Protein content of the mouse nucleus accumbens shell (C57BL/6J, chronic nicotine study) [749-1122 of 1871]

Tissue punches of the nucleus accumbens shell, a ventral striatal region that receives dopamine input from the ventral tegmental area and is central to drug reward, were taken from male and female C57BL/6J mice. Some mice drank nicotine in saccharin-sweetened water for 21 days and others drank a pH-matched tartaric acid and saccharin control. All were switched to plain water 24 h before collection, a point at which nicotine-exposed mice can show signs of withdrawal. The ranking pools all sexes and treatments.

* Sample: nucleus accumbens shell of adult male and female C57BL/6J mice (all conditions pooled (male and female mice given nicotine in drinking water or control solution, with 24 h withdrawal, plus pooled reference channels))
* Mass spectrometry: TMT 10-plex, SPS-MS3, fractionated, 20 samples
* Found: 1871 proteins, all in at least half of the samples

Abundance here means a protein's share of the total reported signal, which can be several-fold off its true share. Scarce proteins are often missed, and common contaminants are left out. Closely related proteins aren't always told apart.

| rank | gene name | share (ppm) |
| --- | --- | --- |
| 749 | Pccb | 230 |
| 750 | Grm5 | 230 |
| 751 | Cbr3 | 230 |
| 752 | Purb | 230 |
| 753 | Ank3 | 230 |
| 754 | Ndufb7 | 220 |
| 755 | Pdcd6ip | 220 |
| 756 | Map4 | 220 |
| 757 | C2cd2l | 220 |
| 758 | Cenpv | 220 |
| 759 | H1-4 | 220 |
| 760 | Ppm1a | 220 |
| 761 | Ndufa13 | 220 |
| 762 | Thop1 | 220 |
| 763 | Lin7a | 220 |
| 764 | Lonp1 | 220 |
| 765 | Prxl2a | 220 |
| 766 | Adam22 | 220 |
| 767 | Pdcd5 | 220 |
| 768 | Negr1 | 210 |
| 769 | Hnrnpul2 | 210 |
| 770 | Dlgap3 | 210 |
| 771 | Psmb1 | 210 |
| 772 | Atp5mf | 210 |
| 773 | Dhx9 | 210 |
| 774 | Maoa | 210 |
| 775 | Mif | 210 |
| 776 | Calb2 | 210 |
| 777 | Iars2 | 210 |
| 778 | Gng3 | 210 |
| 779 | Sfxn5 | 210 |
| 780 | Snap47 | 210 |
| 781 | Fabp3 | 210 |
| 782 | Ptpn5 | 210 |
| 783 | Ddc | 210 |
| 784 | Cadm4 | 210 |
| 785 | Clasp2 | 210 |
| 786 | Mapk10 | 210 |
| 787 | Psmd3 | 210 |
| 788 | Arpc5 | 210 |
| 789 | Dpp10 | 210 |
| 790 | Septin9 | 210 |
| 791 | Agk | 210 |
| 792 | Rps7 | 200 |
| 793 | Maob | 200 |
| 794 | Psmc6 | 200 |
| 795 | Aldh1b1 | 200 |
| 796 | Psmc5 | 200 |
| 797 | Rab18 | 200 |
| 798 | Pals2 | 200 |
| 799 | Arpp21 | 200 |
| 800 | Rpl13a | 200 |
| 801 | Camk2d | 200 |
| 802 | Gna11 | 200 |
| 803 | Bdh1 | 200 |
| 804 | Nipsnap1 | 200 |
| 805 | Aldh6a1 | 200 |
| 806 | Rgs7 | 200 |
| 807 | Asrgl1 | 200 |
| 808 | Sgip1 | 200 |
| 809 | Gng12 | 200 |
| 810 | H2az2/H2az1 | 200 |
| 811 | Lingo1 | 200 |
| 812 | Hars1 | 190 |
| 813 | Cpne6 | 190 |
| 814 | Aldh9a1 | 190 |
| 815 | Psmc3 | 190 |
| 816 | Cpe | 190 |
| 817 | Nono | 190 |
| 818 | Psmb5 | 190 |
| 819 | Mcu | 190 |
| 820 | Pi4ka | 190 |
| 821 | Nars1 | 190 |
| 822 | Smpd3 | 190 |
| 823 | Kgd4 | 190 |
| 824 | Lrrc57 | 190 |
| 825 | Rpl8 | 190 |
| 826 | Actbl2 | 190 |
| 827 | Atp5if1 | 190 |
| 828 | Mtcl3 | 190 |
| 829 | Tiprl | 190 |
| 830 | Rpl7a | 180 |
| 831 | Khsrp | 180 |
| 832 | Slc32a1 | 180 |
| 833 | Hagh | 180 |
| 834 | Acadl | 180 |
| 835 | Reep5 | 180 |
| 836 | Bcr | 180 |
| 837 | Wdr7 | 180 |
| 838 | Rpl24 | 180 |
| 839 | Myo18a | 180 |
| 840 | Hspa2 | 180 |
| 841 | Rtcb | 180 |
| 842 | Coro2b | 180 |
| 843 | Cst3 | 180 |
| 844 | Mark2 | 180 |
| 845 | Yars1 | 180 |
| 846 | Phpt1 | 180 |
| 847 | Slc4a4 | 180 |
| 848 | Samm50 | 180 |
| 849 | Rpl10/Rpl10l | 180 |
| 850 | Rps6 | 180 |
| 851 | Afg3l2 | 180 |
| 852 | Rpl29 | 180 |
| 853 | Dlg1 | 180 |
| 854 | Nutf2 | 180 |
| 855 | Uqcr10 | 180 |
| 856 | Kiaa0513 | 180 |
| 857 | Rpl7 | 180 |
| 858 | Glo1 | 170 |
| 859 | Stum | 170 |
| 860 | Arrb1 | 170 |
| 861 | Sccpdh | 170 |
| 862 | Lmna | 170 |
| 863 | Hadhb | 170 |
| 864 | Eea1 | 170 |
| 865 | Gng4 | 170 |
| 866 | Eef1b | 170 |
| 867 | Atox1 | 170 |
| 868 | Gmps | 170 |
| 869 | Naca | 170 |
| 870 | Gsk3b | 170 |
| 871 | Fam136a | 170 |
| 872 | Rpl13 | 170 |
| 873 | Hnrnpm | 170 |
| 874 | Fxyd6 | 170 |
| 875 | Chchd6 | 170 |
| 876 | Macroh2a2 | 170 |
| 877 | Marcksl1 | 170 |
| 878 | Cyb5a | 170 |
| 879 | Gprin1 | 170 |
| 880 | Tmem65 | 170 |
| 881 | Rcn2 | 170 |
| 882 | Psmb7 | 160 |
| 883 | Gltp | 160 |
| 884 | Gsta4 | 160 |
| 885 | Tbcb | 160 |
| 886 | Mtx1 | 160 |
| 887 | Ykt6 | 160 |
| 888 | Hnrnpab | 160 |
| 889 | Rb1cc1 | 160 |
| 890 | Pgp | 160 |
| 891 | Mtarc2 | 160 |
| 892 | Atp1b3 | 160 |
| 893 | Timm13 | 160 |
| 894 | Git1 | 160 |
| 895 | Acyp1 | 160 |
| 896 | Capn2 | 160 |
| 897 | Rack1 | 160 |
| 898 | Psma4 | 160 |
| 899 | Add3 | 160 |
| 900 | Ndufb8 | 160 |
| 901 | Mthfd1 | 160 |
| 902 | Caskin1 | 160 |
| 903 | Ndrg3 | 160 |
| 904 | Lancl1 | 160 |
| 905 | Idh2 | 160 |
| 906 | Cops8 | 160 |
| 907 | Tppp3 | 150 |
| 908 | Tardbp | 150 |
| 909 | Eci1 | 150 |
| 910 | Pacsin2 | 150 |
| 911 | Me3 | 150 |
| 912 | Ap3m2 | 150 |
| 913 | Prnp | 150 |
| 914 | Mob4 | 150 |
| 915 | Pspc1 | 150 |
| 916 | Acat2 | 150 |
| 917 | H1-0 | 150 |
| 918 | Tst | 150 |
| 919 | Camk1d | 150 |
| 920 | Clu | 150 |
| 921 | Grin2b | 150 |
| 922 | Clip2 | 150 |
| 923 | Rpl31 | 150 |
| 924 | Ube2o | 150 |
| 925 | Hdgfl3 | 150 |
| 926 | Dusp3 | 150 |
| 927 | Gria1 | 150 |
| 928 | Trim2 | 150 |
| 929 | Lrrc7 | 150 |
| 930 | Uso1 | 150 |
| 931 | Coro1b | 150 |
| 932 | Rap1b | 150 |
| 933 | Cdk5 | 140 |
| 934 | Ppp2r5e | 140 |
| 935 | Gsr | 140 |
| 936 | Glrx5 | 140 |
| 937 | Mfn2 | 140 |
| 938 | Mink1 | 140 |
| 939 | Dmtn | 140 |
| 940 | Ppp1cb | 140 |
| 941 | Srsf1 | 140 |
| 942 | Naxd | 140 |
| 943 | Me1 | 140 |
| 944 | Gfap | 140 |
| 945 | Rps4x | 140 |
| 946 | Acaa2 | 140 |
| 947 | Slc6a1 | 140 |
| 948 | Prkcsh | 140 |
| 949 | Hepacam | 140 |
| 950 | Usp9x | 140 |
| 951 | G6pdx/G6pd2 | 140 |
| 952 | Rab5a | 140 |
| 953 | Pak3 | 140 |
| 954 | Abi2 | 140 |
| 955 | Ppp5c | 140 |
| 956 | Rab35 | 140 |
| 957 | Gars1 | 140 |
| 958 | Dync1i2 | 140 |
| 959 | Slc17a6 | 140 |
| 960 | Ube2i | 140 |
| 961 | Ivd | 140 |
| 962 | Ahsa1 | 140 |
| 963 | Ewsr1 | 140 |
| 964 | Rps16 | 140 |
| 965 | Rabgap1 | 140 |
| 966 | Srgap3 | 130 |
| 967 | Rpl17 | 130 |
| 968 | Rps12 | 130 |
| 969 | Lypla2 | 130 |
| 970 | Cops6 | 130 |
| 971 | Pde1a | 130 |
| 972 | Ankrd63 | 130 |
| 973 | Cacna1e | 130 |
| 974 | Abr | 130 |
| 975 | Osbpl8 | 130 |
| 976 | Vim | 130 |
| 977 | Hibadh | 130 |
| 978 | Rnh1 | 130 |
| 979 | Prmt1 | 130 |
| 980 | Septin2 | 130 |
| 981 | Rpl18a | 130 |
| 982 | Rps9 | 130 |
| 983 | Fkbp2 | 130 |
| 984 | Rida | 130 |
| 985 | Sub1 | 130 |
| 986 | Pgd | 130 |
| 987 | Rnpep | 130 |
| 988 | Rps5 | 130 |
| 989 | Kcnab2 | 130 |
| 990 | Grin1 | 130 |
| 991 | Apmap | 130 |
| 992 | Mapre2 | 130 |
| 993 | Psmb6 | 130 |
| 994 | Fdps | 130 |
| 995 | Hibch | 120 |
| 996 | Rpn1 | 120 |
| 997 | Cdc37 | 120 |
| 998 | Celf2 | 120 |
| 999 | Klc2 | 120 |
| 1000 | Aifm1 | 120 |
| 1001 | Ppp1r2 | 120 |
| 1002 | Dynlrb1 | 120 |
| 1003 | Arpc3 | 120 |
| 1004 | Rasal1 | 120 |
| 1005 | Psmd11 | 120 |
| 1006 | Rpl28 | 120 |
| 1007 | Dync1i1 | 120 |
| 1008 | Elavl1 | 120 |
| 1009 | Inpp4a | 120 |
| 1010 | Uchl3/Uchl4 | 120 |
| 1011 | Dynll1 | 120 |
| 1012 | Ndufc2 | 120 |
| 1013 | Flot1 | 120 |
| 1014 | Lrrc59 | 120 |
| 1015 | Blvrb | 120 |
| 1016 | Rps25 | 120 |
| 1017 | Vps53 | 120 |
| 1018 | Sord | 120 |
| 1019 | Rogdi | 120 |
| 1020 | Dnajc11 | 120 |
| 1021 | Ak4 | 120 |
| 1022 | Lxn | 120 |
| 1023 | Sbf1 | 120 |
| 1024 | S100a13 | 120 |
| 1025 | Hdgf | 110 |
| 1026 | Ruvbl1 | 110 |
| 1027 | Gripap1 | 110 |
| 1028 | Csnk2a1 | 110 |
| 1029 | Rem2 | 110 |
| 1030 | Plpp3 | 110 |
| 1031 | Ndufb6 | 110 |
| 1032 | Gps1 | 110 |
| 1033 | Stx12 | 110 |
| 1034 | Atcay | 110 |
| 1035 | Tfam | 110 |
| 1036 | Dhrs1 | 110 |
| 1037 | Actr3b | 110 |
| 1038 | Txnrd1 | 110 |
| 1039 | Ppm1e | 110 |
| 1040 | H1-5 | 110 |
| 1041 | Kif21a | 110 |
| 1042 | Rpl23 | 110 |
| 1043 | Gpc1 | 110 |
| 1044 | Aldh1a1 | 110 |
| 1045 | Ube2l3 | 110 |
| 1046 | Ap1g1 | 110 |
| 1047 | Arhgap1 | 110 |
| 1048 | Prdx4 | 110 |
| 1049 | Scamp3 | 110 |
| 1050 | Slc25a1 | 110 |
| 1051 | Cd81 | 110 |
| 1052 | Eif3a | 110 |
| 1053 | Ptpn11 | 110 |
| 1054 | Txnl1 | 110 |
| 1055 | Eif4b | 110 |
| 1056 | Kctd12 | 110 |
| 1057 | Nap1l1 | 110 |
| 1058 | Timm8a1 | 110 |
| 1059 | Mthfd1l | 110 |
| 1060 | Rps13 | 110 |
| 1061 | Dclk2 | 110 |
| 1062 | Nfs1 | 110 |
| 1063 | Gpx4 | 110 |
| 1064 | Ache | 110 |
| 1065 | Nf1 | 110 |
| 1066 | Vcan | 110 |
| 1067 | Klc1 | 100 |
| 1068 | Armc10 | 100 |
| 1069 | Snx2 | 100 |
| 1070 | Serbp1 | 100 |
| 1071 | Dctn3 | 100 |
| 1072 | Ubqln2 | 100 |
| 1073 | Cul2 | 100 |
| 1074 | Sacm1l | 100 |
| 1075 | Rps11 | 100 |
| 1076 | Rbp1 | 100 |
| 1077 | Gja1 | 100 |
| 1078 | Wdr37 | 100 |
| 1079 | Gnl1 | 100 |
| 1080 | Ttc7b | 100 |
| 1081 | Rpl27a | 100 |
| 1082 | Nt5c | 100 |
| 1083 | Gmpr | 100 |
| 1084 | Tomm22 | 100 |
| 1085 | Picalm | 100 |
| 1086 | Rap2a/Rap2c | 99 |
| 1087 | Nedd8 | 99 |
| 1088 | Prps1/Prps2 | 99 |
| 1089 | Ccsap | 98 |
| 1090 | Tollip | 98 |
| 1091 | Adissp | 98 |
| 1092 | Rpl22 | 98 |
| 1093 | Bcat1 | 97 |
| 1094 | Ube2k | 97 |
| 1095 | Hspa1a/Hspa1b | 97 |
| 1096 | Mtx2 | 97 |
| 1097 | Cops5 | 96 |
| 1098 | Ppm1h | 96 |
| 1099 | Ilf3 | 96 |
| 1100 | Get3 | 96 |
| 1101 | Psmd2 | 96 |
| 1102 | Epn1 | 96 |
| 1103 | Ppa2 | 96 |
| 1104 | Cyria | 95 |
| 1105 | Atp6v1g1 | 95 |
| 1106 | Gpd1 | 95 |
| 1107 | Pitpnm2 | 95 |
| 1108 | Prkaca | 95 |
| 1109 | Rpl18 | 94 |
| 1110 | C1qbp | 94 |
| 1111 | Stam | 94 |
| 1112 | Enpp6 | 94 |
| 1113 | Cul5 | 93 |
| 1114 | Psma3 | 93 |
| 1115 | Nol3 | 93 |
| 1116 | Prpsap2 | 93 |
| 1117 | Twf2 | 93 |
| 1118 | Grpel1 | 93 |
| 1119 | Grm3 | 92 |
| 1120 | Ptgr3 | 92 |
| 1121 | H1-2 | 92 |
| 1122 | Acot9/Acot10 | 92 |